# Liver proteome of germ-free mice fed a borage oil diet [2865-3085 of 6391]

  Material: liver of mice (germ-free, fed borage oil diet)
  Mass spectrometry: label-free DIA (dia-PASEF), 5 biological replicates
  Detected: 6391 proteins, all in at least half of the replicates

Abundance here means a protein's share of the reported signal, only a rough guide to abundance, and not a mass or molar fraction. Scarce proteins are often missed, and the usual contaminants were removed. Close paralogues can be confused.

gene name	description	share (ppm)	found in
Basp1	Brain acid soluble protein 1	18	5/5
Dync1li2	Cytoplasmic dynein 1 light intermediate chain 2	18	5/5
Myh14	Myosin-14	18	5/5
Mrpl51	Large ribosomal subunit protein mL51	17	5/5
Snx4	Sorting nexin-4	17	5/5
Arfgef2	Brefeldin A-inhibited guanine nucleotide-exchange protein 2	17	5/5
Tra2a	Transformer-2 protein homolog alpha	17	5/5
Rbm25	RNA-binding protein 25	17	5/5
Afg3l1	Mitochondrial inner membrane m-AAA protease component AFG3L1	17	5/5
Sfxn2	Sideroflexin-2	17	5/5
Nup58	Nucleoporin p58/p45	17	5/5
Pex3	Peroxisomal biogenesis factor 3	17	5/5
Cpn2	Carboxypeptidase N subunit 2	17	5/5
Tm9sf3	Transmembrane 9 superfamily member 3	17	5/5
Abracl	Costars family protein ABRACL	17	5/5
Vps37a	Vacuolar protein sorting-associated protein 37A	17	5/5
Ngef	Ephexin-1	17	5/5
Dtymk	Thymidylate kinase	17	5/5
Fam107b	Protein FAM107B	17	5/5
S100a10	Protein S100-A10	17	5/5
Bcas3	BCAS3 microtubule associated cell migration factor	17	5/5
Cyp4a14	Cytochrome P450 4A14	17	5/5
Igfbp7	Insulin-like growth factor-binding protein 7	17	5/5
Snapin	SNARE-associated protein Snapin	17	5/5
Mrpl17	Large ribosomal subunit protein bL17m	17	5/5
Sema4g	Semaphorin-4G	17	5/5
Cnot4	CCR4-NOT transcription complex subunit 4	17	5/5
Rtf2	Replication termination factor 2	17	5/5
Baiap2	BAR/IMD domain-containing adapter protein 2	17	5/5
Cul2	Cullin-2	17	5/5
Triobp	TRIO and F-actin-binding protein	17	5/5
Eif2ak2	Interferon-induced, double-stranded RNA-activated protein kinase	17	5/5
Psat1	Phosphoserine aminotransferase	17	3/5
Nup88	Nuclear pore complex protein Nup88	17	5/5
Rbm17	Splicing factor 45	17	5/5
Siglec12	Sialic acid-binding Ig-like lectin 12	17	5/5
Cfap36	Cilia- and flagella-associated protein 36	17	5/5
Scarb2	Lysosome membrane protein 2	17	5/5
Stk10	Serine/threonine-protein kinase 10	17	5/5
Ugt1a9	UDP-glucuronosyltransferase 1A9	17	5/5
Eng	Endoglin	17	5/5
Eef1akmt1	EEF1A lysine methyltransferase 1	17	5/5
Paqr9	Membrane progesterone receptor epsilon	17	5/5
Nrbp1	Nuclear receptor-binding protein	17	5/5
Sdf2	Stromal cell-derived factor 2	17	5/5
Atl2	Atlastin-2	17	5/5
Baz1b	Tyrosine-protein kinase BAZ1B	17	5/5
Rwdd1	RWD domain-containing protein 1	17	5/5
Rpl35a	Large ribosomal subunit protein eL33	17	5/5
Snrpa	U1 small nuclear ribonucleoprotein A	17	5/5
Cab39l	Calcium-binding protein 39-like	17	5/5
Rptor	Regulatory-associated protein of mTOR	17	5/5
Sdsl	Serine dehydratase-like	17	5/5
Edf1	Endothelial differentiation-related factor 1	17	5/5
Yes1	Tyrosine-protein kinase Yes	17	5/5
Cd300lg	CMRF35-like molecule 9	17	5/5
Gm2a	Ganglioside GM2 activator	17	5/5
Cd5l	CD5 antigen-like	17	5/5
Zng1	Zinc-regulated GTPase metalloprotein activator 1	17	5/5
Lipc	Hepatic triacylglycerol lipase	17	5/5
Commd6	COMM domain-containing protein 6	17	5/5
D3Ertd751e	UPF0462 protein C4orf33 homolog	17	5/5
Stub1	E3 ubiquitin-protein ligase CHIP	17	5/5
Ublcp1	Ubiquitin-like domain-containing CTD phosphatase 1	17	5/5
Exoc6	Exocyst complex component 6	17	5/5
Thumpd3	tRNA (guanine(6)-N(2))-methyltransferase THUMP3	17	5/5
Gtf2f1	General transcription factor IIF subunit 1	17	5/5
Eno3	Beta-enolase	17	5/5
Nudt13	NAD(P)H pyrophosphatase NUDT13, mitochondrial	17	5/5
Uba6	Ubiquitin-like modifier-activating enzyme 6	17	5/5
Tm9sf2	Transmembrane 9 superfamily member 2	17	5/5
C2cd2	C2 domain-containing protein 2	17	5/5
Akap8	A-kinase anchor protein 8	17	5/5
Gjb2	Gap junction beta-2 protein	17	5/5
Washc5	WASH complex subunit 5	17	5/5
Gna13	Guanine nucleotide-binding protein subunit alpha-13	17	5/5
Lrba	Lipopolysaccharide-responsive and beige-like anchor protein	17	5/5
Vnn3	Vascular non-inflammatory molecule 3	17	5/5
Ube4a	Ubiquitin conjugation factor E4 A	17	5/5
Agt	Angiotensinogen	17	5/5
Mtnd5	NADH-ubiquinone oxidoreductase chain 5	17	5/5
Pja2	E3 ubiquitin-protein ligase Praja-2	17	5/5
Chkb	Choline/ethanolamine kinase	17	5/5
P4ha1	Prolyl 4-hydroxylase subunit alpha-1	17	5/5
Arpin	Arpin	16	5/5
Elmo3	Engulfment and cell motility protein 3	16	5/5
Trip10	Cdc42-interacting protein 4	16	5/5
P06330	Ig heavy chain V region AC38 205.12	16	5/5
Ccdc93	Coiled-coil domain-containing protein 93	16	5/5
Timm10b	Mitochondrial import inner membrane translocase subunit Tim10 B	16	5/5
Thumpd1	THUMP domain-containing protein 1	16	5/5
Ube2q2	Ubiquitin-conjugating enzyme E2 Q2	16	5/5
Atxn2	Ataxin-2	16	5/5
Hdgfl2	Hepatoma-derived growth factor-related protein 2	16	5/5
Gosr1	Golgi SNAP receptor complex member 1	16	5/5
Xiap	E3 ubiquitin-protein ligase XIAP	16	5/5
Naaa	N-acylethanolamine-hydrolyzing acid amidase	16	5/5
Mrpl42	Large ribosomal subunit protein mL42	16	5/5
Oasl1	2'-5'-oligoadenylate synthase-like protein 1	16	5/5
Cpsf7	Cleavage and polyadenylation specificity factor subunit 7	16	5/5
Mapk8	Mitogen-activated protein kinase 8	16	5/5
Lsg1	Large subunit GTPase 1 homolog	16	5/5
Clns1a	Methylosome subunit pICln	16	5/5
Lars2	Probable leucine--tRNA ligase, mitochondrial	16	5/5
Sh3bgrl2	SH3 domain-binding glutamic acid-rich-like protein 2	16	5/5
Pi4k2a	Phosphatidylinositol 4-kinase type 2-alpha	16	5/5
Ndufa3	NADH dehydrogenase [ubiquinone] 1 alpha subcomplex subunit 3	16	5/5
Prxl2b	Prostamide/prostaglandin F synthase	16	5/5
Rimoc1	RAB7A-interacting MON1-CCZ1 complex subunit 1	16	5/5
Chmp5	Charged multivesicular body protein 5	16	5/5
Slc22a27	Solute carrier family 22 member 27	16	5/5
Commd4	COMM domain-containing protein 4	16	5/5
Emc8	ER membrane protein complex subunit 8	16	5/5
Tsen34	tRNA-splicing endonuclease subunit Sen34	16	5/5
Ak1	Adenylate kinase isoenzyme 1	16	5/5
Akr1b8	Aldose reductase-related protein 2	16	5/5
Pisd	Phosphatidylserine decarboxylase proenzyme, mitochondrial	16	5/5
Crlf3	Cytokine receptor-like factor 3	16	5/5
Ptgs1	Prostaglandin G/H synthase 1	16	5/5
Mtfr1l	Mitochondrial fission regulator 1-like	16	5/5
Bnip1	Vesicle transport protein SEC20	16	5/5
Tor1b	Torsin-1B	16	5/5
Rps6ka1	Ribosomal protein S6 kinase alpha-1	16	5/5
Sil1	Nucleotide exchange factor SIL1	16	5/5
Ube2o	(E3-independent) E2 ubiquitin-conjugating enzyme UBE2O	16	5/5
Mpp1	55 kDa erythrocyte membrane protein	16	5/5
Ubfd1	Ubiquitin domain-containing protein UBFD1	16	5/5
Stk4	Serine/threonine-protein kinase 4	16	5/5
Xpc	DNA repair protein complementing XP-C cells homolog	16	5/5
Gstm5	Glutathione S-transferase Mu 5	16	5/5
Arhgef12	Rho guanine nucleotide exchange factor 12	16	5/5
Mtco1	Cytochrome c oxidase subunit 1	16	5/5
Mrpl33	Large ribosomal subunit protein bL33m	16	5/5
Baiap2l1	BAR/IMD domain-containing adapter protein 2-like 1	16	5/5
Tpd52	Tumor protein D52	16	5/5
Rbm12	RNA-binding protein 12	16	5/5
Sntb2	Beta-2-syntrophin	16	5/5
Ppp1r8	Nuclear inhibitor of protein phosphatase 1	16	5/5
Chchd6	MICOS complex subunit Mic25	16	5/5
Plekho2	Pleckstrin homology domain-containing family O member 2	16	5/5
Mospd2	Motile sperm domain-containing protein 2	16	5/5
Ranbp3	Ran-binding protein 3	16	5/5
Mrpl57	Large ribosomal subunit protein mL63	16	5/5
Txndc15	Thioredoxin domain-containing protein 15	16	5/5
Irak4	Interleukin-1 receptor-associated kinase 4	16	5/5
Stab2	Stabilin-2	16	5/5
Serpinb1a	Leukocyte elastase inhibitor A	16	5/5
Ccdc85c	Coiled-coil domain-containing protein 85C	16	5/5
Scyl3	Protein-associating with the carboxyl-terminal domain of ezrin	16	5/5
Rabep1	Rab GTPase-binding effector protein 1	16	5/5
Acacb	Acetyl-CoA carboxylase 2	16	5/5
Ifit3	Interferon-induced protein with tetratricopeptide repeats 3	16	5/5
Nf2	Merlin	16	5/5
Rbbp5	Retinoblastoma-binding protein 5	16	5/5
Lsm7	U6 snRNA-associated Sm-like protein LSm7	16	5/5
Ifi204	Interferon-activable protein 204	16	5/5
Wdr13	WD repeat-containing protein 13	16	5/5
Mrpl20	Large ribosomal subunit protein bL20m	16	5/5
Pck2	Phosphoenolpyruvate carboxykinase [GTP], mitochondrial	16	5/5
Cox7a2l	Cytochrome c oxidase subunit 7A2-like, mitochondrial	16	5/5
Tgoln1	Trans-Golgi network integral membrane protein 1	16	5/5
Sec11a	Signal peptidase complex catalytic subunit SEC11A	16	5/5
Mov10	Putative helicase MOV-10	16	5/5
Vcpip1	Deubiquitinating protein VCPIP1	16	5/5
Mpdz	Multiple PDZ domain protein	16	5/5
Ldlr	Low-density lipoprotein receptor	16	5/5
Kpna1	Importin subunit alpha-5	16	5/5
Sra1	Steroid receptor RNA activator 1	16	5/5
Pcnt	Pericentrin	16	5/5
Pde3b	cGMP-inhibited 3',5'-cyclic phosphodiesterase 3B	16	5/5
Babam1	BRISC and BRCA1-A complex member 1	16	5/5
Ctbp1	C-terminal-binding protein 1	16	5/5
Snrpb/Snrpn	Small nuclear ribonucleoprotein-associated protein B	16	5/5
Cggbp1	CGG triplet repeat-binding protein 1	16	5/5
Ndufaf1	Complex I intermediate-associated protein 30, mitochondrial	16	5/5
Vps28	Vacuolar protein sorting-associated protein 28 homolog	16	5/5
Osbpl9	Oxysterol-binding protein-related protein 9	16	5/5
Mrps14	Small ribosomal subunit protein uS14m	16	5/5
Hexim1	Protein HEXIM1	16	5/5
Ube3a	Ubiquitin-protein ligase E3A	16	5/5
Chn2	Beta-chimaerin	16	5/5
Necap2	Adaptin ear-binding coat-associated protein 2	16	5/5
Rnf14	E3 ubiquitin-protein ligase RNF14	16	5/5
Wdr73	Integrator complex assembly factor WDR73	16	5/5
Cmtr1	Cap-specific mRNA (nucleoside-2'-O-)-methyltransferase 1	16	5/5
Suds3	Sin3 histone deacetylase corepressor complex component SDS3	16	5/5
Gna11	Guanine nucleotide-binding protein subunit alpha-11	16	5/5
Chchd1	Small ribosomal subunit protein mS37	15	5/5
Uxs1	UDP-glucuronic acid decarboxylase 1	15	5/5
Chka	Choline kinase alpha	15	5/5
Ube2g2	Ubiquitin-conjugating enzyme E2 G2	15	5/5
Pex11b	Peroxisomal membrane protein 11B	15	5/5
Mrpl27	Large ribosomal subunit protein bL27m	15	5/5
Hpcal1	Hippocalcin-like protein 1	15	5/5
Gsk3b	Glycogen synthase kinase-3 beta	15	5/5
Galk2	N-acetylgalactosamine kinase	15	5/5
Trip4	Activating signal cointegrator 1	15	5/5
Exosc8	Exosome complex component RRP43	15	5/5
Cdc42ep4	Cdc42 effector protein 4	15	5/5
Rexo2	Oligoribonuclease, mitochondrial	15	5/5
Ece1	Endothelin-converting enzyme 1	15	5/5
Nek7	Serine/threonine-protein kinase Nek7	15	5/5
Cnot1	CCR4-NOT transcription complex subunit 1	15	5/5
Cyp4f3	Cytochrome P450 4F3	15	5/5
Aatf	Protein AATF	15	5/5
Oxr1	Oxidation resistance protein 1	15	5/5
Mettl5	rRNA N(6)-adenosine-methyltransferase METTL5	15	3/5
Cpa1	Carboxypeptidase A1	15	5/5
Slk	STE20-like serine/threonine-protein kinase	15	5/5
Rrs1	Ribosome biogenesis regulatory protein homolog	15	5/5
Rhog	Rho-related GTP-binding protein RhoG	15	5/5
Bcs1l	Mitochondrial chaperone BCS1	15	5/5
Prps2	Ribose-phosphate pyrophosphokinase 2	15	5/5
Rnase4	Ribonuclease 4	15	5/5
Smarcd3	SWI/SNF-related matrix-associated actin-dependent regulator of chromatin subfamily D member 3	15	5/5
Tom1l2	TOM1-like protein 2	15	5/5
Afg1l	AFG1-like ATPase	15	5/5
Trit1	tRNA dimethylallyltransferase	15	5/5
Bclaf1	Bcl-2-associated transcription factor 1	15	5/5
Dus3l	tRNA-dihydrouridine(47) synthase [NAD(P)(+)]-like	15	5/5
Araf	Serine/threonine-protein kinase A-Raf	15	5/5